# SAUSA300_2070, Threonylcarbamoyl-AMP synthase in Staphylococcus aureus

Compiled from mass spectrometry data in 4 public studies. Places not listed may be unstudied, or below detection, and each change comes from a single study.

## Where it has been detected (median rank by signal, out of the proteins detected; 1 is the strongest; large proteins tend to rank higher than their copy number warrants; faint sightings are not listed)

* cultured cells — #1200 of 1900 (2 studies, 1200 to 1300)

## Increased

* Stk1 (pknB) disruption vs control sdrE disruption [Staphylococcus aureus USA300 JE2 transposon mutants grown overnight in Todd Hewitt broth]: 1.7× (n=4)
* growth in milk vs growth on BHI [Staphylococcus aureus JE2 (MRSA) cultures grown on agar]: 1.5× (n=5)
* growth in milk vs growth on bovine serum [Staphylococcus aureus JE2 (MRSA) cultures grown on agar]: 2.4× (n=5)

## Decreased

* 6 µM L15 (5 h) vs DMSO [Staphylococcus aureus USA300 Lac (JE2) cells]: 2× (n=4)